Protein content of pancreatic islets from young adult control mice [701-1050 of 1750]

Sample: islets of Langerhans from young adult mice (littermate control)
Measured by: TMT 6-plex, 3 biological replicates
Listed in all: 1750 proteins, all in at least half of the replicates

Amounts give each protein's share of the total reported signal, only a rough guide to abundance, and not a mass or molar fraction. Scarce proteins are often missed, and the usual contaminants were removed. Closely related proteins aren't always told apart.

Supt6h (Transcription elongation factor SPT6): 0.043%
Numa1 (Nuclear mitotic apparatus protein 1): 0.043%
Ddx1 (ATP-dependent RNA helicase DDX1): 0.043%
Ahcyl2 (Putative adenosylhomocysteinase 3): 0.043%
Txn (Thioredoxin): 0.043%
Hmga1 (High mobility group protein HMG-I/HMG-Y): 0.043%
Pafah1b1 (Platelet-activating factor acetylhydrolase IB subunit beta): 0.043%
Rcn2 (Reticulocalbin-2): 0.043%
Ndufa6 (NADH dehydrogenase [ubiquinone] 1 alpha subcomplex subunit 6): 0.043%
Pdap1 (28 kDa heat- and acid-stable phosphoprotein): 0.043%
Pcbd1 (Pterin-4-alpha-carbinolamine dehydratase): 0.043%
Ndufa4 (Cytochrome c oxidase subunit NDUFA4): 0.043%
Dnm1l (Dynamin-1-like protein): 0.042%
Nipsnap3b (Protein NipSnap homolog 3B): 0.042%
Dnpep (Aspartyl aminopeptidase): 0.042%
Scp2 (Sterol carrier protein 2): 0.042%
Hmgn1 (Non-histone chromosomal protein HMG-14): 0.042%
Nomo1 (BOS complex subunit NOMO1): 0.042%
Reep5 (Receptor expression-enhancing protein): 0.042%
Ero1a (ERO1-like protein alpha): 0.042%
Lrpap1 (Alpha-2-macroglobulin receptor-associated protein): 0.042%
Afg3l2 (Mitochondrial inner membrane m-AAA protease component AFG3L2): 0.042%
Pcbp2 (Poly(rC)-binding protein 2): 0.042%
Ctage5 (cTAGE family member 5): 0.042%
Tpm4 (Tropomyosin alpha-4 chain): 0.042%
Pdyn (Preprodynorphin): 0.041%
Ephx1 (Epoxide hydrolase 1): 0.041%
Btf3l4 (Transcription factor BTF3 homolog 4): 0.041%
Ctsl (Procathepsin L): 0.041%
Ptges3 (Prostaglandin E synthase 3): 0.041%
Galnt2 (Polypeptide N-acetylgalactosaminyltransferase 2): 0.041%
Atp2b1 (Plasma membrane calcium-transporting ATPase 1): 0.041%
Psmb1 (Proteasome subunit beta type-1): 0.041%
Rab8a (Ras-related protein Rab-8A): 0.041%
Slc25a11 (Mitochondrial 2-oxoglutarate/malate carrier protein): 0.041%
Nedd8 (Ubiquitin-like protein NEDD8): 0.041%
Tbca (Tubulin-specific chaperone A): 0.041%
Slc39a7 (Zinc transporter SLC39A7): 0.041%
Mtpn (Myotrophin): 0.041%
Cops4 (COP9 signalosome complex subunit 4): 0.04%
Tmod2 (Tropomodulin-2): 0.04%
Sh3bgrl (Adapter Sh3bgrl): 0.04%
Gnai2 (Guanine nucleotide-binding protein G(i) subunit alpha-2): 0.04%
Golph3 (Golgi phosphoprotein 3): 0.04%
Hprt1 (Hypoxanthine-guanine phosphoribosyltransferase): 0.04%
Rpl23 (Large ribosomal subunit protein uL14): 0.04%
Clint1 (Clathrin interactor 1): 0.04%
Caprin1 (Caprin-1): 0.04%
Wfs1 (Wolframin): 0.04%
Myef2 (Myelin expression factor 2): 0.04%
Sec11c (Signal peptidase complex catalytic subunit SEC11C): 0.04%
Snrpb (Small nuclear ribonucleoprotein-associated protein B): 0.04%
Capn2 (Calpain-2 catalytic subunit): 0.04%
Uap1l1 (UDP-N-acetylhexosamine pyrophosphorylase-like protein 1): 0.039%
H2-D1 (H-2 class I histocompatibility antigen, D-B alpha chain): 0.039%
Lmnb2 (Lamin-B2): 0.039%
Nudt21 (Cleavage and polyadenylation specificity factor subunit 5): 0.039%
Hspa4l (Heat shock 70 kDa protein 4L): 0.039%
Eif3d (Eukaryotic translation initiation factor 3 subunit D): 0.039%
Npepl1 (Probable aminopeptidase NPEPL1): 0.039%
Atp6v1h (V-type proton ATPase subunit H): 0.039%
Vps29 (Vacuolar protein sorting-associated protein 29): 0.039%
Tmpo (Lamina-associated polypeptide 2, isoforms beta/delta/epsilon/gamma): 0.039%
Srsf1 (Serine/arginine-rich-splicing factor 1): 0.039%
Psip1 (PC4 and SFRS1-interacting protein): 0.039%
Armc10 (Armadillo repeat-containing protein 10): 0.039%
Vamp2 (Vesicle-associated membrane protein 2): 0.039%
Epb41l3 (Band 4.1-like protein 3): 0.038%
Hsd17b12 (Very-long-chain 3-oxoacyl-CoA reductase): 0.038%
Rps14 (Small ribosomal subunit protein uS11): 0.038%
Tmem163 (Transmembrane protein 163): 0.038%
Rpl38 (Large ribosomal subunit protein eL38): 0.038%
As3mt (Arsenite methyltransferase): 0.038%
Sec23a (Protein transport protein Sec23A): 0.038%
Mapk1 (Mitogen-activated protein kinase 1): 0.038%
Tecr (Very-long-chain enoyl-CoA reductase): 0.037%
Eif3f (Eukaryotic translation initiation factor 3 subunit F): 0.037%
Clps (Colipase): 0.037%
Man2b1 (Lysosomal alpha-mannosidase): 0.037%
Psmd4 (26S proteasome non-ATPase regulatory subunit 4): 0.037%
Ctsb (Cathepsin B): 0.037%
Cyb5b (Cytochrome b5 type B): 0.037%
Pdcd5 (Programmed cell death protein 5): 0.037%
Isoc1 (Isochorismatase domain-containing protein 1): 0.037%
Sri (Sorcin): 0.037%
Ptpa (Serine/threonine-protein phosphatase 2A activator): 0.037%
Fxr1 (RNA-binding protein FXR1): 0.037%
Tm9sf3 (Transmembrane 9 superfamily member 3): 0.037%
Scly (Selenocysteine lyase): 0.036%
Gmds (GDP-mannose 4,6 dehydratase): 0.036%
Eif4a2 (Eukaryotic initiation factor 4A-II): 0.036%
Gbf1 (Golgi-specific brefeldin A-resistance guanine nucleotide exchange factor 1): 0.036%
Dync1li1 (Cytoplasmic dynein 1 light intermediate chain 1): 0.036%
Akr1c19 (Aldo-keto reductase family 1, member C19): 0.036%
Hnrnpa1 (Heterogeneous nuclear ribonucleoprotein A1): 0.036%
Cst3 (Cystatin-C): 0.036%
Rps12 (Small ribosomal subunit protein eS12): 0.036%
Arfip1 (Arfaptin-1): 0.036%
Aldh2 (Aldehyde dehydrogenase, mitochondrial): 0.036%
Rps26 (Small ribosomal subunit protein eS26): 0.036%
Letm1 (Mitochondrial proton/calcium exchanger protein): 0.036%
Hagh (Hydroxyacylglutathione hydrolase, mitochondrial): 0.036%
Tuba4a (Tubulin alpha chain): 0.035%
Ndufs8 (NADH dehydrogenase [ubiquinone] iron-sulfur protein 8, mitochondrial): 0.035%
Mat1a (S-adenosylmethionine synthase isoform type-1): 0.035%
Hnrnpa0 (Heterogeneous nuclear ribonucleoprotein A0): 0.035%
Rnpep (Aminopeptidase B): 0.035%
Tpt1 (Translationally-controlled tumor protein): 0.035%
Apoa1 (Apolipoprotein A-I): 0.035%
Psma5 (Proteasome subunit alpha type-5): 0.035%
Gale (UDP-glucose 4-epimerase): 0.035%
Ugt2b34 (UDP-glucuronosyltransferase): 0.035%
Sh3bgrl3 (SH3 domain-binding glutamic acid-rich-like protein 3): 0.035%
Anp32b (Acidic leucine-rich nuclear phosphoprotein 32 family member B): 0.035%
Cox5b (Cytochrome c oxidase subunit 5B, mitochondrial): 0.035%
Galk2 (N-acetylgalactosamine kinase): 0.035%
Mogs (Mannosyl-oligosaccharide glucosidase): 0.035%
Cox5a (Cytochrome c oxidase subunit 5A, mitochondrial): 0.034%
Eif3b (Eukaryotic translation initiation factor 3 subunit B): 0.034%
Apmap (Adipocyte plasma membrane-associated protein): 0.034%
Khsrp (Far upstream element-binding protein 2): 0.034%
Bola2 (BolA-like protein 2): 0.034%
Golm2 (Protein GOLM2): 0.034%
Psmd8 (26S proteasome non-ATPase regulatory subunit 8): 0.034%
M6pr (Cation-dependent mannose-6-phosphate receptor): 0.034%
Cox6b1 (Cytochrome c oxidase subunit 6B1): 0.034%
Ndufb5 (NADH dehydrogenase [ubiquinone] 1 beta subcomplex subunit 5, mitochondrial): 0.034%
Hnrnph3 (MCG11326, isoform CRA_a): 0.034%
Cnpy3 (Protein canopy homolog 3): 0.034%
Fkbp11 (Peptidyl-prolyl cis-trans isomerase FKBP11): 0.034%
Blmh (Bleomycin hydrolase): 0.034%
Btf3 (Transcription factor BTF3): 0.034%
Snrpd2 (Small nuclear ribonucleoprotein Sm D2): 0.033%
Tubb4b (Tubulin beta-4B chain): 0.033%
Psmb4 (Proteasome subunit beta type-4): 0.033%
Gcdh (Glutaryl-CoA dehydrogenase, mitochondrial): 0.033%
Tmx1 (Thioredoxin-related transmembrane protein 1): 0.033%
Tceal3 (Transcription elongation factor A protein-like 3): 0.033%
Ssr1 (Translocon-associated protein subunit alpha): 0.033%
Reg1 (Lithostathine-1): 0.033%
Erh (Enhancer of rudimentary homolog): 0.033%
Nenf (Neudesin): 0.033%
Ndufb4 (NADH dehydrogenase [ubiquinone] 1 beta subcomplex subunit 4): 0.033%
Rab1b (Ras-related protein Rab-1B): 0.033%
Mecp2 (Methyl-CpG-binding protein 2): 0.032%
Pitrm1 (Presequence protease, mitochondrial): 0.032%
Apoe (Apolipoprotein E): 0.032%
Dap (Death-associated protein 1): 0.032%
Creld2 (Protein disulfide isomerase Creld2): 0.032%
Hint1 (Adenosine 5'-monophosphoramidase HINT1): 0.032%
Efhd2 (EF-hand domain-containing protein D2): 0.032%
Pmm2 (Phosphomannomutase 2): 0.032%
Diablo (Diablo IAP-binding mitochondrial protein): 0.032%
Rtn3 (Reticulon-3): 0.032%
Ndufs6 (NADH dehydrogenase [ubiquinone] iron-sulfur protein 6, mitochondrial): 0.032%
Farsb (Phenylalanine--tRNA ligase beta subunit): 0.032%
Eif4a3 (Eukaryotic initiation factor 4A-III): 0.032%
Rab3gap2 (Rab3 GTPase-activating protein non-catalytic subunit): 0.032%
Slc25a22 (Mitochondrial glutamate carrier 1): 0.032%
Psmb3 (Proteasome subunit beta type-3): 0.032%
Psmc1 (26S proteasome regulatory subunit 4): 0.032%
Fkbp9 (Peptidyl-prolyl cis-trans isomerase FKBP9): 0.032%
Psmd6 (26S proteasome non-ATPase regulatory subunit 6): 0.032%
Mapk3 (Mitogen-activated protein kinase 3): 0.032%
Preb (Prolactin regulatory element binding, isoform CRA_b): 0.031%
Pfkfb2 (6-phosphofructo-2-kinase/fructose-2, 6-bisphosphatase 2 variant 6): 0.031%
Txndc12 (Thioredoxin domain-containing protein 12): 0.031%
Snrpd3 (Small nuclear ribonucleoprotein Sm D3): 0.031%
Gnaq (Guanine nucleotide-binding protein G(q) subunit alpha): 0.031%
Vstm2l (V-set and transmembrane domain-containing protein 2-like protein): 0.031%
Eif1 (Eukaryotic translation initiation factor 1): 0.031%
Cops2 (COP9 signalosome complex subunit 2): 0.031%
Guk1 (Guanylate kinase): 0.031%
Aldh3a2 (Aldehyde dehydrogenase): 0.031%
Eif3e (Eukaryotic translation initiation factor 3 subunit E): 0.031%
Ctnnd1 (Catenin delta-1): 0.031%
Ak3 (GTP:AMP phosphotransferase AK3, mitochondrial): 0.031%
Krt19 (Keratin, type I cytoskeletal 19): 0.031%
Ndufc2 (NADH dehydrogenase [ubiquinone] 1 subunit C2): 0.031%
Gmppa (Mannose-1-phosphate guanylyltransferase regulatory subunit alpha): 0.03%
Nap1l1 (Nucleosome assembly protein 1-like 1): 0.03%
Akr7a2 (Aflatoxin B1 aldehyde reductase member 2): 0.03%
Bcat2 (Branched-chain-amino-acid aminotransferase, mitochondrial): 0.03%
Tmed3 (Transmembrane emp24 domain-containing protein 3): 0.03%
Sh3glb1 (Endophilin-B1): 0.03%
Rab21 (Ras-related protein Rab-21): 0.03%
Capza2 (F-actin-capping protein subunit alpha-2): 0.03%
Dync1i2 (Cytoplasmic dynein 1 intermediate chain 2): 0.03%
Ranbp1 (Ran-specific GTPase-activating protein): 0.03%
Tmsb15l (Protein Tmsb15l): 0.03%
Acaa2 (3-ketoacyl-CoA thiolase, mitochondrial): 0.03%
Xpo1 (Exportin-1): 0.03%
Mesd (LRP chaperone MESD): 0.03%
Gmpr (GMP reductase 1): 0.03%
Ndufa13 (NADH dehydrogenase [ubiquinone] 1 alpha subcomplex subunit 13): 0.03%
Ktn1 (Kinectin): 0.03%
Lars1 (Leucine--tRNA ligase, cytoplasmic): 0.03%
Ubqln2 (Ubiquilin-2): 0.03%
Arl6ip5 (PRA1 family protein 3): 0.03%
Mbnl2 (Muscleblind-like protein 2): 0.03%
Rps27l (Small ribosomal subunit protein eS27-like): 0.029%
Ncln (BOS complex subunit NCLN): 0.029%
Lypla2 (Acyl-protein thioesterase 2): 0.029%
Comt (Catechol O-methyltransferase): 0.029%
Selenof (Selenoprotein F): 0.029%
Psmb2 (Proteasome subunit beta type-2): 0.029%
Ap2a2 (AP-2 complex subunit alpha-2): 0.029%
Sdf2l1 (Stromal cell-derived factor 2-like protein 1): 0.029%
Cdc42 (Cell division control protein 42 homolog): 0.029%
G3bp1 (Ras GTPase-activating protein-binding protein 1): 0.029%
Mbp (Myelin basic protein): 0.029%
Ndufb11 (NADH dehydrogenase [ubiquinone] 1 beta subcomplex subunit 11, mitochondrial): 0.029%
Ilf3 (Interleukin enhancer-binding factor 3): 0.029%
Mtmr9 (Myotubularin-related protein 9): 0.029%
Cops6 (COP9 signalosome complex subunit 6): 0.029%
Fbl (rRNA 2'-O-methyltransferase fibrillarin): 0.029%
Naxe (NAD(P)H-hydrate epimerase): 0.029%
Psmb6 (Proteasome subunit beta type-6): 0.029%
Pon3 (Serum paraoxonase/lactonase 3): 0.028%
Naca (Nascent polypeptide-associated complex subunit alpha, muscle-specific form): 0.028%
Nucks1 (Nuclear ubiquitous casein and cyclin-dependent kinase substrate 1): 0.028%
Hspa1a (Heat shock 70 kDa protein 1A): 0.028%
Ndufb6 (NADH dehydrogenase [ubiquinone] 1 beta subcomplex subunit 6): 0.028%
Ubap2l (Ubiquitin associated protein 2-like, isoform CRA_g): 0.028%
Pcyox1 (Prenylcysteine oxidase 1): 0.028%
Srpra (Signal recognition particle receptor subunit alpha): 0.028%
Otub1 (Ubiquitin thioesterase OTUB1): 0.028%
Sugt1 (Protein SGT1 homolog): 0.028%
Ptprn (Receptor-type tyrosine-protein phosphatase-like N): 0.028%
Cyb5a (Cytochrome b-5, isoform CRA_a): 0.028%
Gpx3 (Glutathione peroxidase 3): 0.028%
Pak2 (Serine/threonine-protein kinase PAK 2): 0.028%
Cndp2 (Cytosolic non-specific dipeptidase): 0.028%
Grhpr (Glyoxylate reductase/hydroxypyruvate reductase): 0.028%
Dctn2 (Dynactin subunit 2): 0.028%
Stx12 (Syntaxin-12): 0.028%
Snx3 (Sorting nexin 3): 0.028%
Gpx1 (Glutathione peroxidase 1): 0.027%
Myh14 (Myosin-14): 0.027%
Pfkl (ATP-dependent 6-phosphofructokinase, liver type): 0.027%
Coro1c (Coronin-1C): 0.027%
Pycr2 (Pyrroline-5-carboxylate reductase 2): 0.027%
Acads (Short-chain specific acyl-CoA dehydrogenase, mitochondrial): 0.027%
Dnaja1 (DnaJ homolog subfamily A member 1): 0.027%
Rps20 (Small ribosomal subunit protein uS10): 0.027%
Cbs (Cystathionine beta-synthase): 0.027%
Rbbp4 (Histone-binding protein RBBP4): 0.027%
Tmem65 (Transmembrane protein 65): 0.027%
Prkcb (Protein kinase C beta type): 0.027%
Ociad1 (OCIA domain-containing protein 1): 0.027%
Sub1 (Activated RNA polymerase II transcriptional coactivator p15): 0.027%
Cyc1 (Cytochrome c1, heme protein, mitochondrial): 0.027%
Dctn3 (Dynactin subunit 3): 0.027%
Cmpk1 (UMP-CMP kinase): 0.027%
Ddt (D-dopachrome decarboxylase): 0.027%
Dnaja2 (DnaJ homolog subfamily A member 2): 0.027%
Clic4 (Chloride intracellular channel protein 4): 0.026%
Pfdn2 (Prefoldin subunit 2): 0.026%
Acot13 (Acyl-coenzyme A thioesterase 13): 0.026%
Aldh4a1 (Delta-1-pyrroline-5-carboxylate dehydrogenase, mitochondrial): 0.026%
Copz1 (Coatomer subunit zeta-1): 0.026%
Gng12 (Guanine nucleotide-binding protein subunit gamma): 0.026%
Clpp (ATP-dependent Clp protease proteolytic subunit, mitochondrial): 0.026%
Eif5 (Eukaryotic translation initiation factor 5): 0.026%
Thbs1 (Thrombospondin-1): 0.026%
Cisd3 (CDGSH iron-sulfur domain-containing protein 3, mitochondrial): 0.026%
Gosr2 (Golgi SNAP receptor complex member 2): 0.026%
Syncrip (Heterogeneous nuclear ribonucleoprotein Q): 0.026%
Prdx4 (Peroxiredoxin-4): 0.026%
Map2k1 (Dual specificity mitogen-activated protein kinase kinase 1): 0.026%
Ftl1 (Ferritin light chain 1): 0.026%
Anpep (Aminopeptidase N): 0.026%
Eif3j2 (Eukaryotic translation initiation factor 3 subunit J-B): 0.026%
Gpd1 (Glycerol-3-phosphate dehydrogenase): 0.026%
Mapre3 (Microtubule-associated protein RP/EB family member 3): 0.026%
Eif3i (Eukaryotic translation initiation factor 3 subunit I): 0.026%
Sqstm1 (Sequestosome-1): 0.026%
Usp9x (Probable ubiquitin carboxyl-terminal hydrolase FAF-X): 0.026%
Asns (Asparagine synthetase [glutamine-hydrolyzing]): 0.026%
Hsd17b10 (3-hydroxyacyl-CoA dehydrogenase type-2): 0.026%
Rps23 (Small ribosomal subunit protein uS12): 0.026%
Nceh1 (Neutral cholesterol ester hydrolase 1): 0.026%
Eif4e (Eukaryotic translation initiation factor 4E): 0.026%
Copz2 (Coatomer subunit zeta-2): 0.026%
Ddx19a (ATP-dependent RNA helicase DDX19A): 0.026%
Get3 (ATPase GET3): 0.026%
Psmd7 (26S proteasome non-ATPase regulatory subunit 7): 0.025%
Pacsin2 (Protein kinase C and casein kinase substrate in neurons protein 2): 0.025%
Rheb (GTP-binding protein Rheb): 0.025%
Pgls (6-phosphogluconolactonase): 0.025%
Spr (Sepiapterin reductase): 0.025%
Cgnl1 (Cingulin-like protein 1): 0.025%
Plaa (Phospholipase A-2-activating protein): 0.025%
Ndufs4 (NADH dehydrogenase [ubiquinone] iron-sulfur protein 4, mitochondrial): 0.025%
Sec16a (Protein transport protein Sec16A): 0.025%
Fahd2a (Oxaloacetate tautomerase Fahd2a, mitochondrial): 0.025%
Golga5 (Golgin subfamily A member 5): 0.025%
Ptpn11 (Tyrosine-protein phosphatase non-receptor type 11): 0.025%
Cox7a2 (Cytochrome c oxidase subunit 7A2, mitochondrial): 0.025%
Tomm70 (Mitochondrial import receptor subunit TOM70): 0.025%
Mug1 (Murinoglobulin-1): 0.025%
Ndufs7 (NADH dehydrogenase [ubiquinone] iron-sulfur protein 7, mitochondrial): 0.025%
Fech (Ferrochelatase, mitochondrial): 0.025%
Rab3gap1 (Rab3 GTPase-activating protein catalytic subunit): 0.025%
Tpd52l2 (Tumor protein D54): 0.025%
Ywhab (14-3-3 protein beta/alpha): 0.025%
Uqcrh (Cytochrome b-c1 complex subunit 6, mitochondrial): 0.025%
Upp1 (Uridine phosphorylase 1): 0.025%
Serbp1 (Plasminogen activator inhibitor 1 RNA-binding protein): 0.025%
Eci1 (Enoyl-CoA delta isomerase 1, mitochondrial): 0.025%
Itpa (Inosine triphosphate pyrophosphatase): 0.025%
Lsm4 (U6 snRNA-associated Sm-like protein LSm4): 0.025%
Thop1 (Thimet oligopeptidase): 0.024%
Ppm1b (Ppm1b protein): 0.024%
Aak1 (AP2-associated protein kinase 1): 0.024%
Eci2 (Enoyl-CoA delta isomerase 2): 0.024%
Actg2 (Actin, gamma-enteric smooth muscle): 0.024%
Gm10093 (Histone deacetylase): 0.024%
Twf1 (Twinfilin-1): 0.024%
Mtatp8 (ATP synthase F(0) complex subunit 8): 0.024%
Tollip (Toll-interacting protein): 0.024%
Chmp5 (Charged multivesicular body protein 5): 0.024%
U2af2 (Splicing factor U2AF 65 kDa subunit): 0.024%
Ist1 (IST1 homolog): 0.024%
Cetn2 (Centrin-2): 0.024%
Sdr39u1 (Epimerase family protein SDR39U1): 0.024%
Lamp2 (Lysosome-associated membrane glycoprotein 2): 0.024%
Gabarapl2 (Gamma-aminobutyric acid receptor-associated protein-like 2): 0.024%
Cisd2 (CDGSH iron-sulfur domain-containing protein 2): 0.024%
Cdipt (CDP-diacylglycerol--inositol 3-phosphatidyltransferase): 0.024%
Rap1gap2 (Rap1 GTPase-activating protein 2): 0.024%
Gstz1 (Maleylacetoacetate isomerase): 0.024%
Lpl (Lipoprotein lipase): 0.024%
Hexa (Beta-hexosaminidase subunit alpha): 0.024%
Prkaca (cAMP-dependent protein kinase catalytic subunit alpha): 0.023%
Cdv3 (Protein CDV3): 0.023%
Gnb1 (Guanine nucleotide-binding protein G(I)/G(S)/G(T) subunit beta-1): 0.023%
Pcmt1 (Protein-L-isoaspartate O-methyltransferase): 0.023%
Ak2 (Adenylate kinase 2, mitochondrial): 0.023%
Sumo2 (Small ubiquitin-related modifier 2): 0.023%
Lgals1 (Galectin-1): 0.023%
Dusp3 (Dual-specificity protein phosphatase 3): 0.023%
Aimp2 (Aminoacyl tRNA synthase complex-interacting multifunctional protein 2): 0.023%
Mif (Macrophage migration inhibitory factor): 0.023%
Mydgf (Myeloid-derived growth factor): 0.023%
Rpl37a (Large ribosomal subunit protein eL43): 0.023%
Gng5 (Guanine nucleotide-binding protein G(I)/G(S)/G(O) subunit gamma-5): 0.023%
Txndc5 (Thioredoxin domain-containing protein 5): 0.023%
Aga (N(4)-(beta-N-acetylglucosaminyl)-L-asparaginase): 0.023%
Atp5f1d (ATP synthase F(1) complex subunit delta, mitochondrial): 0.023%